## Chaetomium thermophilum Putative TATA binding protein interacting protein (CTHT_0027780)

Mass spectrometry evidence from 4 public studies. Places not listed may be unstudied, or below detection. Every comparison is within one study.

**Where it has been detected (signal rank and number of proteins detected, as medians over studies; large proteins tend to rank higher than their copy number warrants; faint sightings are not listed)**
• mycelium — #140 of 3700 (1 study)
• cultured cells — #510 of 5000 (1 study)

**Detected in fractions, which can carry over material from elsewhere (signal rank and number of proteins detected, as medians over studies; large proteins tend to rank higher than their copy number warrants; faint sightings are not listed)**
• cultured cells, high-molecular-weight SEC fractions — #400 of 3000 (1 study)

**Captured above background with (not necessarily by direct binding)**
• anti-FLAG pull-downs from Chaetomium thermophilum membranes | SND3-TwinStrep/CCDC47-FLAG pull-down vs wild-type control pull-down | 3.3x (n=4)